**Polar metabolites in cecal contents of high-fat-fed 129S6 mice**

Male 129S6 mice from a second vendor were fed a 60% fat diet for 12 weeks. Their cecal contents were homogenized in water and profiled by HILIC LC-MS in positive mode. This strain is closely related to 129S1 and also resists metabolic syndrome, but it arrives with a different gut microbiome.

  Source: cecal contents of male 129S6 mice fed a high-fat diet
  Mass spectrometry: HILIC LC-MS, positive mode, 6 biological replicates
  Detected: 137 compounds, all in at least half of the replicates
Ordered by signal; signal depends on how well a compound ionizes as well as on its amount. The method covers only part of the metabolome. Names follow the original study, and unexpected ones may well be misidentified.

| Rank | Compound |
| --- | --- |
| 1 | Valine |
| 2 | Phenylalanine |
| 3 | Leucine |
| 4 | Isoleucine |
| 5 | Tyrosine |
| 6 | Tryptophan |
| 7 | Histidine |
| 8 | 3-Dehydroxycarnitine |
| 9 | Dimethylarginine |
| 10 | N-Acetylgalactosamine |
| 11 | Choline |
| 12 | Taurine |
| 13 | GABA |
| 14 | Imidazolepropionic acid |
| 15 | Proline |
| 16 | Aminoisobutyric acid |
| 17 | SDMA |
| 18 | DMGV |
| 19 | Sphinganine |
| 20 | Creatine |
| 21 | Glutamic acid |
| 22 | LPC 16:0 |
| 23 | Pantothenic acid |
| 24 | Lysine |
| 25 | Arginine |
| 26 | Carnitine |
| 27 | Betaine |
| 28 | Cer 18:1;O2/16:0 |
| 29 | PE P-38:4 or PE O-38:5 |
| 30 | LPC 18:0 |
| 31 | Methionine |
| 32 | PE P-36:4 or PE O-36:5 |
| 33 | PE 38:4 |
| 34 | Phosphocholine |
| 35 | PE P-38:5 or PE O-38:6 |
| 36 | Methylimidazoleacetic acid |
| 37 | Citrulline |
| 38 | PE 36:2 |
| 39 | PE P-34:1 or PE O-34:2 |
| 40 | Thiamine |
| 41 | PE 36:4 |
| 42 | PE 34:2 |
| 43 | PE P-38:6 or PE O-38:7 |
| 44 | Cytosine |
| 45 | LPE 18:0 |
| 46 | PC 34:3 |
| 47 | PE P-36:2 or PE O-36:3 |
| 48 | Glutamine |
| 49 | N1-Acetylspermidine |
| 50 | PE 40:6 |
| 51 | PC O-36:5 or PC P-36:4 |
| 52 | PE P-40:6 or PE O-40:7 |
| 53 | CAR 2:0 |
| 54 | PE P-34:2 or PE O-34:3 |
| 55 | LPC 18:3 |
| 56 | Creatinine |
| 57 | Alanine |
| 58 | Threonine |
| 59 | CAR 18:0 |
| 60 | CAR 16:0 |
| 61 | LPC 18:1 |
| 62 | N-Acetylarginine |
| 63 | N6,N6,N6-Trimethyllysine |
| 64 | PC P-38:5 or PC O-38:6 |
| 65 | Deoxycytidine |
| 66 | PE 38:6 |
| 67 | N6-Acetyllysine |
| 68 | PC P-34:2 or PC O-34:3 |
| 69 | Asparagine |
| 70 | CAR 18:1 |
| 71 | PC 30:0 |
| 72 | Proline betaine |
| 73 | CAR 4:0 |
| 74 | LPE 16:0 |
| 75 | LPC O-18:1 |
| 76 | Pipecolic acid |
| 77 | N-Acetylleucine |
| 78 | LPE 18:1 |
| 79 | 7-Methylguanine |
| 80 | LPC 18:2 |
| 81 | Acetylcholine |
| 82 | Ala-Ala |
| 83 | N6,N6-Dimethyllysine |
| 84 | LPE 20:0 |
| 85 | LPC 20:3 |
| 86 | Serine |
| 87 | PC P-38:6 or PC O-38:7 |
| 88 | Nicotinamide |
| 89 | Adenosine |
| 90 | LPC O-16:1 |
| 91 | Trigonelline |
| 92 | Imidazoleacetic acid |
| 93 | LPC 24:0 |
| 94 | PE 34:0 |
| 95 | N-Monomethylarginine |
| 96 | 1-Methylguanosine |
| 97 | CAR 18:1;O |
| 98 | CAR 4:0;O |
| 99 | Linoleoyl ethanolamide |
| 100 | Methionine sulfoxide |
| 101 | PC 32:2 |
| 102 | Glycerophosphocholine |
| 103 | CAR 3:0 |
| 104 | CAR 16:0;O |
| 105 | CAR 5:0 |
| 106 | LPC 16:1 |
| 107 | Glycine |
| 108 | CAR 14:0 |
| 109 | N-Lauroylglycine |
| 110 | N6-Methyllysine |
| 111 | LPE 18:2 |
| 112 | N-Acetylputrescine |
| 113 | Myristoleic acid |
| 114 | N-Methylproline |
| 115 | LPC 20:1 |
| 116 | Cyclohexylamine |
| 117 | 5-Methylcytidine |
| 118 | Putrescine |
| 119 | Kynurenic acid |
| 120 | CAR 18:2 |
| 121 | Acisoga |
| 122 | CAR DC3:0 |
| 123 | Dimethylglycine |
| 124 | Ureidopropionic acid |
| 125 | Ornithine |
| 126 | 4-Acetamidobutanoic acid |
| 127 | Anthranilic acid |
| 128 | 1-Methylhistamine |
| 129 | Histamine |
| 130 | Ectoine |
| 131 | Prolylglycine |
| 132 | Hydroxyproline |
| 133 | CAR DC3:0(2Me) |
| 134 | 1-Methylnicotinamide |
| 135 | Trimethylamine N-oxide |
| 136 | Hypotaurine |
| 137 | Anserine |

Valine, phenylalanine, leucine and isoleucine lead the list, followed by tyrosine and tryptophan, a pattern typical of bacterial proteolysis in the cecum. Signal intensity also reflects ionization efficiency, so ranks between different compounds are approximate.